Ksr1, Kinase suppressor of Ras 1, Mus musculus [Q61097]

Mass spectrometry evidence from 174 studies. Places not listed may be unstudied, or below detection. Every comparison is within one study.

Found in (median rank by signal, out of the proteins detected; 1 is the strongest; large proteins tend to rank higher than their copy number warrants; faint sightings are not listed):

  primary neurons	rank 370 of 9200 (1 study)
  Th17 cells	rank 1200 of 6000 (1 study)
  retina	rank 1400 of 7300 (3 studies, 1200 to 5200)
  thalamus	rank 1600 of 8800 (1 study)
  small intestine epithelium	rank 1700 of 4900 (1 study)
  hippocampus	rank 1600 of 4500 (32 studies, middle half 1300 to 2000)
  Th2 cells	rank 2100 of 7200 (2 studies, 2000 to 2100)
  lung tumor	rank 2000 of 5500 (1 study)
  dentate gyrus	rank 1900 of 4700 (1 study)
  hippocampal neurons	rank 2400 of 7300 (2 studies, 2300 to 2500)
  glomeruli	rank 2800 of 9700 (1 study)
  prefrontal cortex	rank 2200 of 6200 (3 studies, 2100 to 2700)
  brain	rank 2200 of 5800 (27 studies, middle half 1900 to 3100)
  liver sinusoidal endothelial cells	rank 2300 of 6500 (1 study)
  pancreatic islets	rank 2800 of 8500 (2 studies, 2100 to 3500)
  late 1-cell embryo	rank 2300 of 5200 (2 studies, 2000 to 2600)
  late 2-cell embryo	rank 2300 of 5200 (2 studies, 2000 to 2500)
  cultured hippocampal neurons	rank 2100 of 4400 (1 study)
  Ba/F3 cells	rank 2300 of 5300 (2 studies, 2000 to 2600)
  MII oocytes	rank 2300 of 5200 (2 studies, 1900 to 2700)
  mast cells	rank 2600 of 6600 (1 study)
  intestinal crypts	rank 2100 of 4100 (1 study)
  striatum	rank 2600 of 6100 (6 studies, 1900 to 3800)
  cortical neurons	rank 3100 of 8600 (1 study)
  cerebral cortex	rank 2800 of 6700 (8 studies, middle half 2200 to 3900)
  corpus callosum	rank 2400 of 5100 (2 studies, 2000 to 2900)
  frontal cortex	rank 2500 of 5400 (2 studies, 2300 to 2800)
  glomerulus	rank 2800 of 6300 (3 studies, 2200 to 3600)
  midbrain	rank 2500 of 5100 (1 study)
  B cells	rank 3200 of 7500 (1 study)
  muscle stem cells	rank 2900 of 5900 (2 studies, 2500 to 3200)
  somites	rank 3300 of 7800 (1 study)
  skin fibroblasts	rank 2800 of 5400 (1 study)
  nucleus accumbens	rank 2800 of 5400 (1 study)
  quadriceps muscle	rank 2600 of 4700 (2 studies, 1900 to 3400)
  anterior presomitic mesoderm	rank 3400 of 7800 (1 study)
  lymph node T cells	rank 3300 of 7000 (1 study)
  blood myeloid cells	rank 3100 of 6000 (1 study)
  kidney	rank 4100 of 11000 (1 study)
  posterior presomitic mesoderm	rank 3600 of 7800 (1 study)
  jejunum	rank 3600 of 7600 (2 studies, 3500 to 3700)
  intestine	rank 3600 of 7600 (3 studies, 2100 to 3900)
  T cells	rank 3300 of 6100 (3 studies, 920 to 3300)
  colon epithelial cells	rank 3600 of 7300 (2 studies, 3000 to 4300)
  gastrocnemius muscle	rank 2700 of 4100 (3 studies, 1700 to 3100)
  skeletal muscle	rank 3100 of 5100 (4 studies, 1700 to 5700)
  neural retina	rank 3200 of 5300 (1 study)
  MH22a cells	rank 3500 of 6300 (1 study)
  hypothalamus	rank 3600 of 6700 (4 studies, 3100 to 4100)
  primary myoblasts	rank 3500 of 6000 (1 study)
  kidney glomerulus	rank 4200 of 8800 (1 study)
  E0771 cells	rank 3600 of 6000 (1 study)
  cytotoxic T cells	rank 3800 of 6700 (4 studies, 2700 to 4200)
  hippocampal graft (Homo sapiens with Mus musculus)	rank 4100 of 7600 (1 study)
  liver	rank 4100 of 7800 (3 studies, 820 to 5400)
  MEF cells	rank 3400 of 5100 (1 study)
  mini-oocytes	rank 3700 of 6000 (1 study)
  CD4+ T cells	rank 4000 of 7100 (3 studies, 4000 to 4300)
  peritoneal mast cells	rank 3300 of 4700 (1 study)
  CD8+ T cells	rank 4100 of 7100 (3 studies, 3600 to 4700)
  cerebellum	rank 4000 of 6600 (3 studies, 3200 to 4800)
  small intestine	rank 4100 of 6000 (2 studies, 3500 to 4600)
  lung	rank 4700 of 8000 (2 studies, 4000 to 5400)
  embryonic stem cells	rank 4600 of 7700 (2 studies, 3800 to 5400)
  spleen	rank 4300 of 6600 (3 studies, 3000 to 5900)
  forebrain	rank 4800 of 7600 (1 study)
  embryo head	rank 4800 of 7400 (1 study)
  large intestine	rank 4900 of 7300 (1 study)
  thymus	rank 5500 of 8000 (1 study)
  testis	rank 5900 of 8600 (1 study)
  subcutaneous adipose tissue	rank 6000 of 8700 (1 study)
  colon	rank 6000 of 8800 (1 study)
  visceral adipose tissue	rank 6100 of 8700 (1 study)

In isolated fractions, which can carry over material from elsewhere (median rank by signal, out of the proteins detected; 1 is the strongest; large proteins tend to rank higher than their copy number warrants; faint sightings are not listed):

  cerebral cortex, synaptoneurosomes	rank 1600 of 8600 (1 study)
  hippocampus, cytosol	rank 1900 of 7800 (1 study)

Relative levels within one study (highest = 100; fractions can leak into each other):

  late 2-cell embryo 100, late 1-cell embryo 96, 4-cell embryo 92, MII oocytes 88, down to blastocyst 23
  hippocampus 100, cerebral cortex 47, cerebellum 21
  brain 100, liver 37, kidney 36
  brain 100, skeletal muscle 64, lung 61, small intestine 61, down to gonadal adipose tissue 35
  hippocampus 100, septum 73, olfactory bulb 55, striatum 42, down to cerebellum 20

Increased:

  splenic CD23+ B cells from mice, purified and stimulated in vitro; TLR9 ligand added vs none, in wild-type B cells stimulated with anti-IgM and anti-CD40: 1.9× (n=4)
  splenic CD23+ B cells from mice, purified and stimulated in vitro; TLR9 ligand added vs none, in Rock1 knockout B cells stimulated with anti-IgM and anti-CD40: 2.2× (n=4)
  B cells purified from lymph nodes of adult C57BL/6 mice; anti-CD40 + IL-4 (40 h) vs naive: 3× (n=3)
  B cells purified from lymph nodes of adult C57BL/6 mice; anti-IgM (40 h) vs naive: 5.1× (n=3)
  B cells purified from lymph nodes of adult C57BL/6 mice; anti-IgM + anti-CD40 (40 h) vs naive: 11× (n=3)
  B cells purified from lymph nodes of adult C57BL/6 mice; anti-IgM + anti-CD40 + IL-4 (40 h) vs naive: 2.9× (n=3)
  B cells purified from lymph nodes of adult C57BL/6 mice; anti-IgM + IL-4 (40 h) vs naive: 1.8× (n=3)
  C2C12 mouse myotubes; T-cadherin siRNA vs control siRNA: 1.6× (n=4)
  primary CD4+ T cells from mice transduced with a Foxk1 vector vs primary CD4+ T cells from mice transduced with an empty vector; FOXK1 overexpression vs empty vector, both activated with CD3/CD28 for 48 h: 1.5× (n=4)
  CD8+ T cells from wild-type mice; CD3/CD28 stimulation for 48 h vs not stimulated, Foxk1 knockout: 2.7× (n=4)
  decellularized extracellular matrix of colon from mice; DSS colitis day 10 vs healthy: 1.8× (n=5)
  neocortex lysate of CD-1 mice; E15.5 vs E14: 1.6× (n=3)
  oocytes isolated from mouse ovaries; postnatal day 5 vs day 2: 2× (n=6)
  oocytes isolated from mouse ovaries; postnatal day 15 vs day 10: 1.8× (n=6)
  pancreas of mice; cerulein-induced acute pancreatitis vs sham: 1.7× (n=6)

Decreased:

  membrane fraction of bone marrow cells from INR leukemic mice co-cultured with bone marrow endothelial cells; Compound 27 Elovl1 inhibitor (7 days) vs vehicle: 1.5× (n=3)
  CD8 T cells sorted from lymph nodes of P14 TCR-transgenic mice after in vitro peptide stimulation; PD184352 (2 uM) vs no inhibitor, both GP33-stimulated for 24 h: 1.9× (n=3)
  mouse embryonic stem cells (E14TG2a) differentiated towards epiblast-like cells; 48 h of epiblast-like cell induction vs untreated: 3.1× (n=4)
  kidney of C57BL/6J mice; 4 weeks vs 1 week of age: 2.2× (n=10)
  quiescent primary lung fibroblasts from mice, grown to confluence in culture; 32 °C vs 37 °C, both in 350 mOsm/l medium: 1.4× (n=2)

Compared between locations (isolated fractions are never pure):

  Mus musculus; cerebellum vs frontal cortex: 1.9× lower (n=8)
  Mus musculus; cTECs vs mTECs: 1.4× lower (n=3)
  Mus musculus; hippocampus vs cerebral cortex: 2.6× higher (n=16)
  Mus musculus; kidney vs brain: 2.8× lower (n=2)
  Mus musculus; liver vs brain: 2.7× lower (n=2)

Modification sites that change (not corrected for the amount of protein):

  S297 phosphorylation (Q61097): mouse 3T3-L1 adipocytes differentiated in culture; dexamethasone vs untreated, both unstimulated: 1.6× lower (n=4)
  S297 phosphorylation (Q61097): mouse Ba/F3 pro-B cells expressing JAK2; JAK2 V617F vs wild-type JAK2, both untreated: 2.4× lower (n=4)
  S297 phosphorylation (Q61097): mouse Ba/F3 pro-B cells expressing JAK2; EPO vs untreated, wild-type JAK2: 3.6× lower (n=4)
  S297 phosphorylation (Q61097): cortex of 4-6 week-old mice; TrkC D240A;D242A knock-in vs wild type: 2.3× lower (n=4)
  S297 phosphorylation (UID36378): mouse IB10 embryonic stem cells; 0.1 Gy X-rays vs unirradiated, 0.5 h after irradiation: 1.5× lower (n=6)
  S300 phosphorylation (Q61097): mouse Ba/F3 pro-B cells expressing JAK2; JAK2 V617F vs wild-type JAK2, both untreated: 2.3× lower (n=4)
  S300 phosphorylation (Q61097): mouse Ba/F3 pro-B cells expressing JAK2; EPO vs untreated, wild-type JAK2: 2.3× lower (n=4)
  S300 phosphorylation (Q61097): mouse Ba/F3 pro-B cells expressing JAK2; ruxolitinib and EPO vs EPO alone, wild-type JAK2: 2.5× lower (n=4)
  S320 phosphorylation (Q61097): 3T3-L1 adipocytes differentiated in culture from fibroblasts; BCNU and auranofin (2 h) vs untreated, both stimulated with insulin: 1.9× lower (n=4)
  S320 phosphorylation (Q61097): mouse 3T3-L1 adipocytes differentiated in culture; insulin (100 nM, 10 min) vs no insulin, in control cells: 1.6× lower (n=6)
  S320 phosphorylation (Q61097): mouse 3T3-L1 adipocytes differentiated in culture; insulin (100 nM, 10 min) vs no insulin, in MPQ-treated cells: 1.6× lower (n=4)
  S320 phosphorylation (Q61097): mouse 3T3-L1 adipocytes differentiated in culture; dexamethasone vs untreated, both unstimulated: 2.2× lower (n=4)
  S320 phosphorylation (Q61097): mouse Ba/F3 pro-B cells expressing JAK2; JAK2 V617F vs wild-type JAK2, both untreated: 1.6× lower (n=4)
  S320 phosphorylation (Q61097): mouse Ba/F3 pro-B cells expressing JAK2; EPO vs untreated, wild-type JAK2: 2× lower (n=4)
  S320 phosphorylation (Q61097): mouse Ba/F3 pro-B cells expressing JAK2; ruxolitinib and EPO vs EPO alone, wild-type JAK2: 2.6× higher (n=4)
  S320 phosphorylation (Q61097): mouse Ba/F3 pro-B cells expressing JAK2 V617F; MEK inhibitor vs DMSO: 3.8× lower (n=4)
  S320 phosphorylation (Q61097): cortex of 4-6 week-old mice; TrkC D240A;D242A knock-in vs wild type: 1.5× higher (n=4)
  S320 phosphorylation (Q61097): mouse embryonic stem cells (E14TG2a) differentiated towards epiblast-like cells; 72 h of epiblast-like cell induction vs untreated: quantified only in 0 min (n=4)
  S320 phosphorylation (Q61097): cultured hippocampal neurons from mouse embryos (DIV21); high KCl (56 mM, 5 min) vs low KCl (5.6 mM, 5 min): 1.4× lower (n=4)
  S320 phosphorylation (Q61097): hippocampus of 4-week-old mice; TrkC D240A;D242A knock-in vs wild type: 1.9× higher (n=4)
  S392 phosphorylation (Q61097): mouse Ba/F3 pro-B cells expressing JAK2; ruxolitinib and EPO vs EPO alone, wild-type JAK2: 1.7× higher (n=4)
  S392 phosphorylation (Q61097): mouse embryonic stem cells (E14TG2a) differentiated towards epiblast-like cells; 72 h of epiblast-like cell induction vs untreated: quantified only in 0 min (n=4)
  S518 phosphorylation (Q61097): mouse Ba/F3 pro-B cells expressing JAK2; EPO vs untreated, wild-type JAK2: 1.6× lower (n=4)
  S518 phosphorylation (Q61097): quiescent primary lung fibroblasts from mice, grown to confluence in culture; 450 mOsm/l medium vs 350 mOsm/l control, both at 37 °C: 1.6× higher (n=2)
  S838 phosphorylation (Q61097): quiescent primary lung fibroblasts from mice, grown to confluence in culture; 32 °C vs 37 °C, both in 350 mOsm/l medium: 1.6× lower (n=2)
  T256 phosphorylation (Q61097): 3T3-L1 adipocytes differentiated in culture from fibroblasts; BCNU and auranofin (2 h) vs untreated, both without insulin: 2.1× lower (n=4)
  T256 phosphorylation (Q61097): mouse 3T3-L1 adipocytes differentiated in culture; insulin (100 nM, 10 min) vs no insulin, in control cells: 2.4× lower (n=6)
  T256 phosphorylation (Q61097): mouse 3T3-L1 adipocytes differentiated in culture; insulin (100 nM, 10 min) vs no insulin, in MPQ-treated cells: 3× lower (n=4)
  T256 phosphorylation (Q61097): mouse 3T3-L1 adipocytes differentiated in culture; dexamethasone vs untreated, both unstimulated: 3× lower (n=4)
  T256 phosphorylation (Q61097): mouse Ba/F3 pro-B cells expressing JAK2; JAK2 V617F vs wild-type JAK2, both untreated: 2.3× lower (n=4)
  T256 phosphorylation (Q61097): mouse Ba/F3 pro-B cells expressing JAK2; EPO vs untreated, wild-type JAK2: 2.3× lower (n=4)
  T256 phosphorylation (Q61097): mouse Ba/F3 pro-B cells expressing JAK2; ruxolitinib and EPO vs EPO alone, wild-type JAK2: 2.6× higher (n=4)
  T256 phosphorylation (Q61097): mouse Ba/F3 pro-B cells expressing JAK2 V617F; Ybx1 shRNA knockdown vs non-targeting shRNA: 1.7× higher (n=4)
  T256 phosphorylation (UID135804): mouse IB10 embryonic stem cells; 1 Gy X-rays vs unirradiated, 5 min after irradiation: 1.7× lower (n=6)
  T256 phosphorylation (UID135804): mouse IB10 embryonic stem cells; 0.1 Gy X-rays vs unirradiated, 0.5 h after irradiation: 1.6× lower (n=6)
  T256 phosphorylation (UID135804): mouse IB10 embryonic stem cells; 1 Gy X-rays vs unirradiated, 4 h after irradiation: 1.6× lower (n=6)
  T256 phosphorylation (UID135804): mouse IB10 embryonic stem cells; 0.1 Gy X-rays vs unirradiated, 24 h after irradiation: 2.7× lower (n=6)
  T256 phosphorylation (Q61097): hippocampus of 4-week-old mice; TrkC D240A;D242A knock-in vs wild type: 1.4× higher (n=4)
  T256 phosphorylation (Q61097): muscle bundles of mice; compound 258 (2 h) vs vehicle (2 h): 1.6× higher (n=5)
  T260 phosphorylation (Q61097): mouse 3T3-L1 adipocytes differentiated in culture; insulin (100 nM, 10 min) vs no insulin, in control cells: 2.7× lower (n=6)
  T260 phosphorylation (Q61097): mouse 3T3-L1 adipocytes differentiated in culture; insulin (100 nM, 10 min) vs no insulin, in MPQ-treated cells: 2.9× lower (n=4)
  T260 phosphorylation (Q61097): mouse 3T3-L1 adipocytes differentiated in culture; dexamethasone vs untreated, both unstimulated: 2.9× lower (n=4)
  T260 phosphorylation (Q61097): mouse Ba/F3 pro-B cells expressing JAK2; EPO vs untreated, wild-type JAK2: 2.3× lower (n=4)
  T260 phosphorylation (Q61097): mouse Ba/F3 pro-B cells expressing JAK2; ruxolitinib and EPO vs EPO alone, wild-type JAK2: 2.5× higher (n=4)
  T260 phosphorylation (UID135806): mouse IB10 embryonic stem cells; 1 Gy X-rays vs unirradiated, 5 min after irradiation: 1.8× lower (n=6)
  T260 phosphorylation (UID135806): mouse IB10 embryonic stem cells; 0.1 Gy X-rays vs unirradiated, 0.5 h after irradiation: 1.6× lower (n=6)
  T260 phosphorylation (UID135806): mouse IB10 embryonic stem cells; 1 Gy X-rays vs unirradiated, 4 h after irradiation: 1.6× lower (n=6)
  T260 phosphorylation (UID135806): mouse IB10 embryonic stem cells; 0.1 Gy X-rays vs unirradiated, 24 h after irradiation: 2.7× lower (n=6)
  T274 phosphorylation (Q61097): quiescent primary lung fibroblasts from mice, grown to confluence in culture; 32 °C vs 37 °C, both in 350 mOsm/l medium: 1.5× lower (n=2)